== Cep120 (Centrosomal protein of 120 kDa) in Mus musculus ==

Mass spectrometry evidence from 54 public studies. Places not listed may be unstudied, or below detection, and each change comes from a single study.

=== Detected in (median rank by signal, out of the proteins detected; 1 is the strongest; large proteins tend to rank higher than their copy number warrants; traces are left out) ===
Th17 cells [rank 1100 of 6000 (1 study)]
naive CD4+ T cells [rank 1400 of 4200 (2 studies, 1200 to 1600)]
thymus [rank 2000 of 8000 (1 study)]
CD4+ T cells [rank 2100 of 7100 (3 studies, 1100 to 3200)]
spermatocytes [rank 2200 of 7000 (1 study)]
embryo head [rank 2400 of 7400 (1 study)]
B cells [rank 2800 of 6800 (2 studies, 2700 to 3000)]
CGR8 cells [rank 3000 of 6000 (1 study)]
spermatogonia [rank 3400 of 7300 (1 study)]
mast cells [rank 3200 of 6600 (1 study)]
spleen B cells [rank 3100 of 5900 (2 studies, 2800 to 3400)]
activated CD4+ T cells [rank 2900 of 4800 (1 study)]
alveolar type 2 cells [rank 2500 of 3700 (1 study)]
retina [rank 2800 of 4700 (2 studies, 1000 to 4700)]
Th2 cells [rank 3600 of 7200 (1 study)]
embryonic stem cells [rank 3400 of 6600 (6 studies, 2000 to 4700)]
testis [rank 3600 of 7100 (2 studies, 690 to 6600)]
round spermatids [rank 3700 of 7000 (1 study)]
astrocytes [rank 3300 of 5500 (1 study)]
T cells [rank 3600 of 6100 (1 study)]
mini-oocytes [rank 3600 of 6000 (1 study)]
forebrain [rank 4200 of 7600 (1 study)]
cerebellum [rank 3600 of 5500 (1 study)]
lung [rank 4300 of 7100 (2 studies, 2600 to 5900)]
glomeruli [rank 5100 of 9700 (1 study)]
spinal cord macrophages [rank 4800 of 8400 (1 study)]
blood myeloid cells [rank 4100 of 6000 (1 study)]
microglia [rank 4500 of 7200 (4 studies, 4000 to 6400)]
anterior presomitic mesoderm [rank 5000 of 7500 (1 study)]
primary neurons [rank 5800 of 9200 (1 study)]
cortical neurons [rank 5700 of 8600 (1 study)]
MIN6 cells [rank 5800 of 8300 (1 study)]
embryonic fibroblasts [rank 6100 of 9000 (1 study)]

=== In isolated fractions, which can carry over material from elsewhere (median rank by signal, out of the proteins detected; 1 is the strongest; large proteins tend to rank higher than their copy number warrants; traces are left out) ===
pluripotent stem cells, chromatin [rank 1600 of 5600 (1 study)]
embryonic stem cells, chromatin [rank 1900 of 7900 (1 study)]

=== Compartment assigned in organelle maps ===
mitochondrion (UniProt gives cytoplasm and cytoskeleton) [cortical neurons]

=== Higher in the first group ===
mouse embryonic stem cells (E14TG2a) differentiated towards epiblast-like cells | 72 h of epiblast-like cell induction vs untreated | 1.7× (n=4)
cultured primary mouse mast cells | IgE and IL-4 vs untreated | 2.9× (n=4)

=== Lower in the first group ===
primary B cells from mouse lymph nodes, activated in culture | LPS + IL-4 stimulation vs naive | 8.5× (n=3)
primary B cells from mouse lymph nodes | activated vs naive | 3.1× (n=3)
CD19+ B cells sorted from lymph nodes of adult C57BL/6 mice | LPS and IL-4 (24 h) vs naive | 4.1× (n=3)
B cells purified from lymph nodes of adult C57BL/6 mice | anti-CD40 (40 h) vs naive | 3× (n=3)
B cells purified from lymph nodes of adult C57BL/6 mice | anti-CD40 + IL-4 (40 h) vs naive | 15× (n=3)
B cells purified from lymph nodes of adult C57BL/6 mice | anti-IgM (40 h) vs naive | 14× (n=3)
B cells purified from lymph nodes of adult C57BL/6 mice | anti-IgM + anti-CD40 (40 h) vs naive | 15× (n=3); this study has 2 more such comparisons
primary CD4+ T cells from mice transduced with an empty vector | CD3/CD28 activation for 48 h vs non-stimulated, empty vector | 1.6× (n=4)
CD8+ T cells from wild-type mice | CD3/CD28 stimulation for 48 h vs not stimulated, Foxk1 knockout | 2.1× (n=4)
EpCAM+ colonic epithelial cells sorted from distal colon of C57BL/6 mice | wild-type C. rodentium-attached cells (6 dpi) vs uninfected | 1.4× (n=3)
EpCAM+ colonic epithelial cells sorted from distal colon of C57BL/6 mice | CRM12 C. rodentium-attached cells (6 dpi) vs uninfected | 1.4× (n=3)
leukemia stem cell-enriched GFP+Kit+ bone marrow cells from mice transplanted with LSK cells transduced with an oncogene | AML1-ETO-driven vs MLL-AF9-driven leukemia | 3.7× (n=4)
cultured primary mouse mast cells | IgE and IL-33 vs untreated | 3× (n=4)
cultured primary mouse mast cells | IL-4 and IL-33 vs untreated | 3.7× (n=4)
cultured primary mouse mast cells | IgE, IL-4 and IL-33 vs untreated | 6.9× (n=4)
subcutaneous white adipose tissue of male C57BL/6J mice | cold (5 °C) vs thermoneutral (30 °C), 3 weeks | 2.3× (n=5)

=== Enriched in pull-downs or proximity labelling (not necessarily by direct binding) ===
biotinylated proteins captured from hippocampal CA1 pyramidal neurons of mice | Homer1 intrabody-TurboID vs control TurboID | 4.7× (n=4)

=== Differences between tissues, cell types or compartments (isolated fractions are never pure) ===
Mus musculus | outer nuclear layer vs photoreceptor segments, in control mice | 16× lower (n=6)

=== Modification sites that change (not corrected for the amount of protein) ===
T368 phosphorylation (Q7TSG1): mouse NMuMG mammary epithelial cells stably expressing the indicated construct | Fgfr2 lacking exon 18 overexpression vs GFP | 1.5× lower (n=4)